sars1, Serine--tRNA ligase, cytoplasmic, Danio rerio

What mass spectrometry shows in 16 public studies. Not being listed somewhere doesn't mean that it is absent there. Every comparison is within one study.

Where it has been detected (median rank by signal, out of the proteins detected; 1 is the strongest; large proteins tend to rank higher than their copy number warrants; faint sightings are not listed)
retina  #50 of 1300 (1 study)
PAC2 cells  #170 of 6400 (1 study)
brain  #130 of 800 (1 study)
liver  #340 of 5200 (1 study)
embryo  #480 of 5700 (2 studies, 200 to 760)
atrium  #780 of 5300 (1 study)
ventricle  #800 of 5000 (1 study)
larva  #460 of 1300 (3 studies, 290 to 850)
sperm  #900 of 4700 (1 study)
tectum and habenula  #400 of 720 (1 study)
larval trunk  #1200 of 5700 (1 study)
medulla oblongata  #390 of 580 (1 study)
eye  #990 of 2700 (1 study)
endothelial cells  #900 of 2000 (1 study)

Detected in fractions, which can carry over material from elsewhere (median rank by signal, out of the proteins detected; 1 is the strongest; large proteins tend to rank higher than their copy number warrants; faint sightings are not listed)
lens, cortex  #460 of 1600 (1 study)